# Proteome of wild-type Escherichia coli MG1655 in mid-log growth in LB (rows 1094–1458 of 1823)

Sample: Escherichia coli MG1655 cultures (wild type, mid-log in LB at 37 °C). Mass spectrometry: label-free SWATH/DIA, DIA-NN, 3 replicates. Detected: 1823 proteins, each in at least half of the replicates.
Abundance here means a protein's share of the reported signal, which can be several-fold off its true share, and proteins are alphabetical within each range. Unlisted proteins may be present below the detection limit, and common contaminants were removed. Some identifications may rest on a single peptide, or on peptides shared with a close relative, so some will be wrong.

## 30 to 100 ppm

- aas
- acrF/acrB
- acs
- alaC
- amiA
- ansB
- argP
- argR
- aroD
- betB
- btsR
- chrR
- coaD
- copA
- cpxA
- csdE
- cstA
- cydD
- cysH
- cysI
- dapF
- dedD
- dnaE
- dsbG
- dtpB
- elaA
- emtA
- epd
- epmA
- evgA
- fadL
- fbaB
- fetA
- fimA
- frmR
- ftsK
- ftsL
- ftsN
- ftsQ
- fucU
- galR
- ghxP
- glcB
- glnP
- glnQ
- grxB
- gss
- gstA
- hemH
- hemN
- hexR
- hflD
- hisD
- hisG
- holE
- hpf
- hrpA
- hsdS
- hybC
- ilvC
- ilvD
- ispD
- katE
- kdsD
- lpoB
- lptG
- lrhA
- lysC
- lysP
- maa
- malT
- mdoB
- mdoD
- melA
- metL
- metN
- moaE
- modE
- mrr
- msrA
- mtlD
- mukF
- murB
- murI
- nadC
- nadR
- nagC
- nanR
- nanT
- nanY
- narK
- narP
- nirB
- nth
- nudF
- nudJ
- oppC
- panZ
- pdhR
- pepT
- pitA
- pncA
- pncB
- poxB
- ppx
- pqiB
- pqiC
- ptrA
- ptsP
- purD
- purE
- purF
- purT
- radA
- rapZ
- ratB
- relA
- rfaH
- rffH
- rlmA
- rlmD
- rnd
- rnt
- rob
- rpoE
- rseB
- rseP
- rsmD
- rsmE
- sbcB
- sdiA
- secE
- selB
- serB
- slmA
- slp
- slyX
- speC
- spoT
- sppA
- sra
- surE
- tamA
- tatB
- tcdA
- tdcE
- thiL
- trhO
- trpB
- trxC
- tsuB
- tyrR
- ubiB
- ubiF
- uspE
- uspG
- uxaC
- waaQ
- waaU
- waaY
- wecG
- yacG
- yaeP
- yajO
- ybaL
- ybbO
- ybeL
- ybhB
- ybiV
- ybjI
- ybjS
- ycbX
- ycbZ
- yciH
- yciI
- ydcL
- ydcY
- yecA
- yfcD
- yfcH
- yfeY
- yfhM
- ygaM
- yggL
- ygiB
- ygjR
- yhaJ
- yhbW
- yhdE
- yigA
- yiiM
- yjbJ
- yjbR
- yjhU
- ykgF
- yqjH
- yqjI
- zapE
- zipA

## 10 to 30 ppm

- ade
- agaR
- alr
- ampC
- argE
- argH
- argT
- aroC
- aroF/aroG
- asnA
- bolA
- cbpA
- cfa
- chbB
- cpdA
- csqR
- curA
- cyaY
- cysG
- cysZ
- cytR
- dacB
- degS
- dgoR
- djlA
- dkgA
- dnaG
- dnaX
- ecpE
- edd
- elaB
- envZ
- epmC
- exbD
- exuR
- feoA
- ftsX
- fucI
- fucR
- gabD
- garD
- gcvR
- glcG
- glgB
- glgP
- glnG
- glpG
- glsA2
- gntR
- gntT
- gppA
- greB
- grxA
- hcxB
- hisC
- hisF
- hslJ
- iraP
- ispE
- lgt
- lldP
- lolC
- lplA
- lptC
- lptF
- lpxB
- mak
- manY
- mcrB
- miaA
- mlc
- mntR
- moaC
- mrcA
- mscK
- murQ
- mutT
- nanM
- napA
- nlpA
- nrdR
- nsrR
- nudC
- nudE
- nuoK
- nupG
- pbpG
- pgsA
- pmrD
- ppk
- preT
- prlF
- purK
- purN
- putP
- qorB
- rbn
- rcsD
- rdsA
- recJ
- recR
- rep
- rimI
- rimJ
- rlmF
- rluF
- rna
- rnhB
- rof
- rpiR
- rpoS
- rsmF
- rsmJ
- rspR
- rsxC
- ruvA
- ruvB
- selA
- slt
- srlR
- sufC
- thiB
- tktB
- tnaB
- trkA
- truA
- truC
- tusE
- tyrA
- ubiC
- ugpQ
- uspD
- waaA
- waaL
- yacC
- yafC
- yagE
- ybhG
- ybhK
- ybhL
- ybjL
- ycaC
- yceF
- ycgM
- ycgN
- ydcF
- yebY
- yehS
- yehZ
- yfaZ
- yfiH
- yggU
- yhaM
- yibF
- yigL
- yjdC
- yjeI
- yjgM
- yoaC
- ypfJ
- yqaB
- yqeF
- yqeG
- yqhC
- yrbL
- yrfG